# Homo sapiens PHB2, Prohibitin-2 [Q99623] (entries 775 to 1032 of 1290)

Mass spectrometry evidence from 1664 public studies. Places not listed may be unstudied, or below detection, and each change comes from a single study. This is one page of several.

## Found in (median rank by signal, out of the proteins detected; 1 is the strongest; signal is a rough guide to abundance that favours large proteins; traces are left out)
BJ fibroblasts: no. 460 of 2500 (1 study)
urothelial cells: no. 810 of 7500 (1 study)
MDA-MB-436 cells: no. 380 of 1600 (1 study)
vestibular schwannoma: no. 220 of 530 (1 study)
myospheres: no. 470 of 2500 (1 study)
appendix: no. 430 of 2000 (1 study)
THP-1 cells (Homo sapiens with Mycobacterium marinum): no. 530 of 3100 (1 study)
ovary: no. 580 of 3600 (2 studies, 530 to 620)
ACH-3P cells: no. 490 of 2600 (1 study)
endometrium: no. 610 of 4000 (1 study)
Huh7 cells (Homo sapiens with Zika virus): no. 410 of 1800 (1 study)
vertebral bone: no. 180 of 360 (1 study)
Patu-T cells: no. 510 of 2800 (1 study)
P12-ICHIKAWA cells: no. 570 of 3300 (1 study)
sperm: no. 500 of 2600 (9 studies, middle half 320 to 520)
Hs 578T cells: no. 740 of 5600 (2 studies, 300 to 1200)
intestine: no. 480 of 2400 (2 studies, 63 to 900)
spinal cord: no. 280 of 820 (1 study)
trigeminal ganglion: no. 470 of 2300 (1 study)
Panc 10.05 cells: no. 740 of 5500 (1 study)
SUIT-2.028 cells: no. 420 of 1700 (1 study)
HEK293T cells (Homo sapiens with Human immunodeficiency virus 2): no. 290 of 820 (1 study)
lymph node: no. 450 of 2000 (1 study)
LM2 cells: no. 880 of 7400 (1 study)
endometrial organoids: no. 340 of 1100 (1 study)
white matter: no. 460 of 2000 (6 studies, 330 to 490)
coronary artery smooth muscle cells: no. 620 of 3600 (2 studies, 570 to 680)
monocyte-derived dendritic cells: no. 480 of 2100 (1 study)
gingiva: no. 390 of 1400 (1 study)
MCF7 and T47D cells: no. 900 of 7400 (1 study)
skull bone marrow: no. 700 of 4300 (1 study)
SiHa cells: no. 400 of 1400 (1 study)
carotid atherosclerotic plaque: no. 590 of 3000 (2 studies, 550 to 620)
skeletal muscle organoids: no. 320 of 920 (1 study)
myoblasts: no. 560 of 2700 (2 studies, 480 to 630)
dental pulp stem cells: no. 710 of 4400 (1 study)
kidney organoids: no. 680 of 3800 (2 studies, 120 to 1200)
surgical drain fluid: no. 450 of 1700 (1 study)
pluripotent stem cell-derived neurons: no. 700 of 4100 (1 study)
brain capillary: no. 220 of 390 (1 study)
visceral adipose tissue: no. 540 of 2300 (3 studies, 280 to 720)
medial ganglionic eminence: no. 310 of 760 (1 study)
SQ20B cells: no. 640 of 3200 (1 study)
mature monocyte-derived dendritic cells (Homo sapiens with human herpesvirus 2): no. 710 of 3800 (1 study)
stratum corneum: no. 680 of 3500 (1 study)
vertebral bone marrow: no. 320 of 760 (1 study)
maternal-fetal contact region: no. 400 of 1200 (1 study)
HFF cells infected with parasites (Toxoplasma gondii with Homo sapiens): no. 730 of 4000 (1 study)
frontal cortex: no. 690 of 3500 (6 studies, 190 to 1100)
SGBS preadipocytes: no. 600 of 2600 (1 study)
blood neutrophils: no. 700 of 3500 (10 studies, middle half 620 to 850)
NCM460 cells: no. 440 of 1300 (1 study)
OCI-Ly1 cells: no. 1100 of 7900 (1 study)
cerebellar white matter: no. 360 of 890 (1 study)
skeletal muscle myotubes: no. 710 of 3400 (2 studies, 400 to 1000)
blood: no. 710 of 3400 (1 study)
thymus: no. 680 of 3100 (1 study)
BT40 cells: no. 840 of 4600 (1 study)
AsPC-1 cells: no. 780 of 4000 (3 studies, 270 to 1200)
lateral ganglionic eminence: no. 340 of 770 (1 study)
aortic valve: no. 760 of 3800 (1 study)
striatum: no. 360 of 840 (1 study)
monocyte-derived mature dendritic cells (Homo sapiens with Human alphaherpesvirus 2): no. 770 of 3900 (1 study)
femoral artery: no. 750 of 3600 (1 study)
mammary gland: no. 380 of 950 (1 study)
amnion: no. 570 of 2100 (1 study)
dental pulp: no. 370 of 870 (1 study)
BeWo b30 cells: no. 790 of 4000 (1 study)
1BR3-hTERT cells: no. 1100 of 7400 (1 study)
internal thoracic artery endothelial cells: no. 690 of 3000 (1 study)
glomeruli: no. 440 of 1200 (4 studies, 270 to 480)
C-33 A cells: no. 460 of 1400 (1 study)
mature monocyte-derived dendritic cells: no. 780 of 3800 (1 study)
HCT-15 cells: no. 970 of 5900 (2 studies, 210 to 1700)
monocyte-derived mature dendritic cells: no. 790 of 3900 (1 study)
pancreatic cancer cell lines: no. 750 of 3500 (1 study)
semen: no. 540 of 1800 (1 study)
NCI-H929 cells: no. 1200 of 8500 (1 study)
menstrual blood-derived mesenchymal stem cells: no. 460 of 1300 (1 study)
SW1990 cells: no. 1100 of 7000 (1 study)
anus: no. 670 of 2600 (1 study)
dorsal subventricular zone: no. 370 of 770 (1 study)
cultured breast cell line: no. 1100 of 6900 (1 study)
cerebellar cortex: no. 450 of 1100 (2 studies, 320 to 590)
intracranial artery: no. 280 of 420 (1 study)
urothelial tumor cells: no. 850 of 3700 (1 study)
neutrophils: no. 750 of 2900 (5 studies, 680 to 910)
subplate: no. 400 of 830 (1 study)
pancreatic tumor stroma: no. 610 of 1900 (1 study)
monocyte-derived mature dendritic cells (Homo sapiens with Human alphaherpesvirus 1): no. 880 of 3900 (1 study)
seminal vesicle: no. 600 of 1800 (1 study)
urothelial tumoroids: no. 880 of 3800 (1 study)
gingival crevicular fluid (Homo sapiens with microbial community): no. 710 of 2500 (1 study)
inner annulus fibrosus: no. 450 of 970 (1 study)
THP-1 macrophages (Homo sapiens with Vaccinia virus): no. 1200 of 7200 (1 study)
HCA2 fibroblasts: no. 650 of 2000 (1 study)
RC-K8 cells: no. 1300 of 7800 (1 study)
mature monocyte-derived dendritic cells (Homo sapiens with human herpesvirus 1): no. 920 of 3800 (1 study)
choroid plexus organoids: no. 1200 of 6300 (1 study)
dorsolateral prefrontal cortex: no. 810 of 2800 (1 study)
sputum: no. 720 of 2200 (2 studies, 630 to 810)
SCC61 cells: no. 890 of 3300 (1 study)
thrombus: no. 660 of 1800 (2 studies, 510 to 800)
fibroblasts (Homo sapiens with Murine respirovirus): no. 1300 of 7300 (1 study)
neural retina: no. 460 of 810 (1 study)
embryo: no. 560 of 1200 (1 study)
abdominal aorta: no. 400 of 600 (1 study)
K029A cells: no. 1300 of 6600 (1 study)
HMEC-1 cells: no. 960 of 3300 (1 study)
leukocytes: no. 510 of 880 (1 study)
cartilage: no. 430 of 620 (1 study)
HFFF-TERT fibroblasts (Homo sapiens with human cytomegalovirus): no. 1300 of 5800 (1 study)
HEK293T cells (Homo sapiens with Human immunodeficiency virus 1): no. 530 of 890 (1 study)
saliva (microbial community with Homo sapiens): no. 660 of 1400 (1 study)
bile: no. 830 of 2000 (2 studies, 730 to 930)
medulla oblongata: no. 1000 of 2900 (1 study)
3D intestinal model: no. 620 of 1100 (1 study)
3D intestinal model (Homo sapiens with Entamoeba histolytica): no. 680 of 1200 (1 study)
JJN-3 cells: no. 1800 of 8400 (1 study)
tear fluid: no. 1000 of 2600 (2 studies, 870 to 1200)
infrarenal aorta: no. 1000 of 2300 (1 study)
epiretinal membrane: no. 720 of 1200 (1 study)
placenta: no. 860 of 1600 (3 studies, 330 to 1600)
lymphoma cell lines: no. 2200 of 9100 (1 study)
ocular surface: no. 920 of 1600 (1 study)
mural thrombus: no. 970 of 1700 (1 study)
uterine fluid: no. 1200 of 2400 (1 study)
CHP-212 cells: no. 1200 of 1900 (1 study)

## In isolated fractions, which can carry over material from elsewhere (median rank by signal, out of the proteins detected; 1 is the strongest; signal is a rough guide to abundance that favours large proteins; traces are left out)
SHEP21N cells, membranes: no. 7 of 3200 (1 study)
K562 cells, mitochondria: no. 7 of 3100 (1 study)
MDA-MB-231 cells, mitochondria: no. 7 of 2100 (1 study)
HL-60 cells, SMA-resistant membranes: no. 6 of 1400 (1 study)
lung adenocarcinoma cell lines, membranes: no. 9 of 2200 (1 study)
SH-SY5Y cells, extracellular neuromelanin-like granules: no. 9 of 1900 (1 study)
HCT116 cells, mitochondria: no. 9 of 1900 (2 studies, 6 to 12)
HEK293T cells, mitochondria: no. 11 of 2800 (3 studies, 8 to 15)
K562 cells, mitochondria insoluble fraction: no. 11 of 2700 (1 study)
NCI-H358 tumoroids, extracellular matrix extract: no. 11 of 2500 (1 study)
HAP1 cells, mitochondria: no. 12 of 2700 (1 study)
induced pluripotent stem cells, mitochondria-enriched membranes: no. 15 of 3300 (1 study)
MCF-12F cells, mitochondria: no. 12 of 2100 (1 study)
melanoma cells, 40S ribosomal subunits: no. 6 of 460 (1 study)
K562 cells, SMA-resistant membranes: no. 8 of 710 (1 study)
Kelly cells, plasma membrane: no. 18 of 3400 (1 study)
SK-N-AS cells, plasma membrane: no. 25 of 4400 (1 study)
HEK293F cells, microsomes: no. 23 of 3500 (1 study)
glioblastoma cells, mitochondria-associated membranes: no. 35 of 7500 (1 study)
HEK293 cells, polysome fractions 9-10: no. 23 of 2900 (1 study)
NCI-H358 cells in decellularized lung scaffold, extracellular matrix extract (Homo sapiens with Rattus norvegicus): no. 25 of 3000 (1 study)
HEK293 cells, mitochondria: no. 25 of 2900 (7 studies, 5 to 69)
SH-SY5Y cells, mitochondria: no. 26 of 3000 (1 study)
U2OS cells, mitochondria-enriched membranes: no. 31 of 3900 (1 study)
activated naive B cells, membranes: no. 10 of 290 (1 study)
SK-N-BE(2)-C cells, plasma membrane: no. 42 of 4900 (1 study)
MIA PaCa-2 cells, membranes: no. 30 of 2300 (1 study)
IMR-5 cells, plasma membrane: no. 50 of 4500 (1 study)
LAPC-4 cells, extracellular vesicles: no. 57 of 5600 (1 study)
kidney tubulointerstitium, cellular fraction: no. 36 of 2000 (1 study)
glomerulus, cellular fraction: no. 39 of 2300 (1 study)
SH-SY5Y cells, plasma membrane: no. 56 of 4600 (1 study)
NCCIT cells, membranes: no. 49 of 3400 (1 study)
neuroblastoma xenograft, plasma membrane: no. 55 of 4300 (1 study)
KG-1a cells, SMA-resistant membranes: no. 44 of 2700 (1 study)
umbilical vein endothelial cells, mitochondria: no. 48 of 2900 (1 study)
kidney organoids, cellular fraction: no. 61 of 4100 (1 study)
angular gyrus, Sarkosyl-soluble fraction: no. 64 of 4000 (1 study)
P493-6 cells, membranes: no. 53 of 2700 (1 study)
IMR-90 cells, insoluble fraction: no. 87 of 7300 (1 study)
PNT2 cells, membranes: no. 57 of 3000 (1 study)
AMO-1 cells, cell surface: no. 54 of 2600 (3 studies, 43 to 61)
K562 cells, mitochondria soluble fraction: no. 50 of 2200 (1 study)
IMR-90 cells, soluble fraction: no. 90 of 7100 (1 study)
fetal cortex cerebroids, soluble ECM fraction: no. 58 of 2800 (1 study)
16HBE14o- cells, microvesicles: no. 68 of 3800 (1 study)
BV-173 cells, cell surface: no. 57 of 2500 (1 study)
NLF cells, plasma membrane: no. 77 of 4300 (1 study)
rhabdomyosarcoma cells, membranes: no. 79 of 4500 (1 study)
RPMI 8226 cells, cell surface: no. 64 of 2900 (2 studies, 58 to 71)
MCF7 cells, membrane and organelle fraction: no. 52 of 1800 (1 study)
liver, low-speed pellet: no. 74 of 3600 (1 study)
HEK293 cells, polysome fractions 11-20: no. 60 of 2300 (1 study)
U2OS cells, mitochondrial membranes: no. 76 of 3600 (1 study)
MDA-MB-231 cells, membranes: no. 87 of 4300 (1 study)
L363 cells, cell surface: no. 72 of 3000 (1 study)
brain white matter, myelin: no. 91 of 4600 (1 study)
substantia nigra, synaptosomes: no. 44 of 1100 (1 study)
NALM-6 cells, SMA-resistant membranes: no. 33 of 580 (1 study)
Caco-2 cells, membranes: no. 72 of 2600 (1 study)
T47D cells, mitochondria: no. 64 of 2100 (1 study)
iPSC-derived cardiac fibroblast matrix, decellularized extracellular matrix: no. 110 of 5700 (1 study)
HCT116 cells, membranes: no. 78 of 3100 (2 studies, 23 to 130)
RS4;11 cells, cell surface: no. 74 of 2600 (1 study)
dermal fibroblasts, extracellular matrix: no. 54 of 1400 (1 study)
HEK293 cells, soluble fraction: no. 95 of 4300 (1 study)
HCT116 cells, nucleus: no. 88 of 3100 (4 studies, 19 to 300)
HEK293T cells, mitoribosomes: no. 38 of 580 (1 study)
SUP-B15 cells, cell surface: no. 78 of 2300 (1 study)
H1299 cells, nuclear inclusions: no. 95 of 3300 (1 study)
SU-DHL-5 cells, chromatin: no. 100 of 3400 (1 study)
ARH-77 cells, cell surface: no. 86 of 2500 (1 study)
Jurkat cells, nucleus: no. 79 of 1900 (1 study)
HepG2 cells, mitochondria: no. 74 of 1700 (1 study)
myeloma plasma cells, cell surface: no. 82 of 2000 (1 study)
MM.1S cells, cell surface: no. 99 of 2900 (1 study)
engineered vascular tissue, soluble extract: no. 170 of 8100 (1 study)
TOM-1 cells, cell surface: no. 93 of 2300 (1 study)
HEK293T cells, lysosomes: no. 110 of 2700 (1 study)
U2OS cells, mitochondria: no. 93 of 2100 (1 study)
breast, extracellular matrix: no. 47 of 540 (1 study)
liver, microsomes: no. 130 of 3800 (1 study)
MDA-MB-231 cells, nucleus: no. 140 of 4600 (1 study)
SK-BR-3 cells, membranes: no. 100 of 2500 (1 study)
kidney organoids, extracellular matrix: no. 120 of 3500 (1 study)
HEK293 cells, exported nanoparticle-condensate complexes: no. 110 of 2500 (1 study)
adipocytes, mitochondria: no. 98 of 2000 (1 study)
endothelial cells, insoluble aggregate fraction: no. 21 of 90 (1 study)
cerebral cortex, synaptoneurosomes: no. 160 of 5400 (1 study)
trophectoderm stem cells, nanovesicles: no. 100 of 2100 (1 study)
angular gyrus, sarkosyl-insoluble fraction: no. 200 of 7500 (1 study)
melanoma cells, 80S monosomes: no. 37 of 250 (1 study)
EBV B lymphoblastoid cells, cell surface: no. 120 of 2700 (1 study)
C-33 A cells, cytoplasm: no. 120 of 2300 (1 study)
PC-3 cells, membranes: no. 160 of 4600 (1 study)
K562 cells, NP-40-soluble fraction: no. 180 of 5400 (1 study)
HEK293T cells, microsomes: no. 200 of 6400 (1 study)
NGP cells, plasma membrane: no. 200 of 5500 (1 study)
skin, amyloid fibril extract: no. 120 of 1900 (1 study)
engineered vascular tissue, ECM-enriched extract (guanidine): no. 240 of 7800 (1 study)
HEK293T cells, FUS droplets: no. 130 of 2400 (1 study)
cerebral cortex, microvessels: no. 210 of 6100 (1 study)
Jurkat cells, SMA-resistant membranes: no. 100 of 1500 (1 study)
NB-EBC1 cells, plasma membrane: no. 200 of 5000 (1 study)
K562 cells, lysosomes: no. 170 of 3700 (1 study)
HEK293F cells, nucleus: no. 200 of 5100 (1 study)
BEAS-2B cells, cytoplasm: no. 180 of 3800 (1 study)
fibroblasts, organelles: no. 230 of 6700 (1 study)
omentum, extracellular matrix: no. 82 of 730 (1 study)
metastatic melanoma tissue, extracellular vesicles: no. 240 of 6000 (1 study)
SEM cells, cell surface: no. 150 of 2400 (1 study)
BLaER1 cells, chromatin: no. 210 of 4800 (1 study)
Huh7 cells, polysomes: no. 97 of 990 (1 study)
brain microvascular endothelial cells, extracellular vesicles: no. 170 of 2900 (1 study)
KE-37 cells, centrosomes: no. 170 of 3000 (1 study)
MCF7 cells, nucleus: no. 100 of 980 (1 study)
BEL-1 cells, cell surface: no. 150 of 2300 (1 study)
HIPEC cells, extracellular vesicles: no. 160 of 2200 (1 study)
hippocampus, RIPA buffer extract: no. 210 of 4200 (1 study)
melanoma cells, 60S ribosomal subunits: no. 47 of 200 (1 study)
fibroblasts, organelles (Homo sapiens with Murine respirovirus): no. 280 of 6700 (1 study)
DOK cells, migrasomes: no. 160 of 2300 (1 study)
apoptotic bodies, extracellular vesicles: no. 170 of 2200 (1 study)
NBL-S cells, plasma membrane: no. 250 of 4800 (1 study)
RPE-1 cells, cell-derived extracellular matrix: no. 130 of 1200 (1 study)
MRC-5 cells, membranes: no. 200 of 2800 (1 study)
KBM-7 cells, chromatin: no. 220 of 3200 (1 study)
substantia nigra, neuromelanin granules: no. 160 of 1800 (1 study)
skeletal muscle, mitochondria-enriched fraction: no. 130 of 1100 (1 study)
HAP1 cells, nucleus: no. 190 of 2400 (1 study)